rpmC (Large ribosomal subunit protein uL29) in Bacillus subtilis [P12873]

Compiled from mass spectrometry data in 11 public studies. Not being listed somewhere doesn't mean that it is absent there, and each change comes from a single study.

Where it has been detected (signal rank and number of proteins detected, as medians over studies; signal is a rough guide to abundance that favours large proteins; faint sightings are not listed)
- cultured cells; rank 33 of 1700 (7 studies, 23 to 250)
- spores and germinating cells; rank 130 of 1500 (1 study)
- spores; rank 290 of 1300 (1 study)

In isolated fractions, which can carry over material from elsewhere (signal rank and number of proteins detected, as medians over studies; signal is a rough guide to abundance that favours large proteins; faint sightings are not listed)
- cultured cells, soluble fraction; rank 27 of 1700 (1 study)
- cultured cells, cytosol; rank 69 of 930 (2 studies, 59 to 79)

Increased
- 3% ethanol (60 min) vs untreated, in rsbRA/rsbS stop-codon strain [Bacillus subtilis PY79 cells with stop codons in rsbRA and rsbS and deletion of other stressosome components]: 1.9× (n=3)
- ymcA deletion vs wild type, before heat shock [Bacillus subtilis cultures grown in LB medium at 37 °C]: 1.7× (n=3)

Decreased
- 3% ethanol (60 min) vs untreated [Bacillus subtilis PY79 wild-type cells]: 1.7× (n=3)